Caenorhabditis elegans nsun-5 (26S rRNA (cytosine-C(5))-methyltransferase nsun-5) [Q9NAA7]

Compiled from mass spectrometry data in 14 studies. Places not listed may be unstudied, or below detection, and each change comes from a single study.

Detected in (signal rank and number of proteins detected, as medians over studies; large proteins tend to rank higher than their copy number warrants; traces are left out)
- young adult  no. 2000 of 5200 (2 studies, 1300 to 2700)
- whole animal  no. 3000 of 5000 (3 studies, 2300 to 3300)
- L4 larva  no. 3300 of 6000 (1 study)
- whole body  no. 3300 of 5300 (4 studies, 3100 to 3900)
- whole organism  no. 3400 of 4900 (3 studies, 2300 to 3500)

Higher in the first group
- day 15 vs day 1 of adulthood, wild type [whole adult C. elegans worms]: 2x (n=4)
- ncl-1 RNAi vs control RNAi at adult day 6 [whole adult Caenorhabditis elegans worms fed E. coli HT115]: 3.3x (n=5)

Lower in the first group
- daf-2(e1370) vs wild type, both at day 15 of adulthood [whole adult C. elegans worms]: 2.8x (n=4)